## Clostridioides difficile CD630_14710 (Membrane protein) [Q18BZ0]

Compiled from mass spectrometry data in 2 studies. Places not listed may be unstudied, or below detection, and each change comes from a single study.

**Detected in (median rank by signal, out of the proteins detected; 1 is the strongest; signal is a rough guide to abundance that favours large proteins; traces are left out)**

cultured cells | no. 1000 of 1900 (1 study)
cultured cells (Clostridioides difficile with Agathobacter rectalis) | no. 990 of 1700 (1 study)

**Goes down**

spores vs vegetative cells — spores of Clostridioides difficile 630 vs vegetative cells of Clostridioides difficile 630 grown in culture — 2.9× (n=3)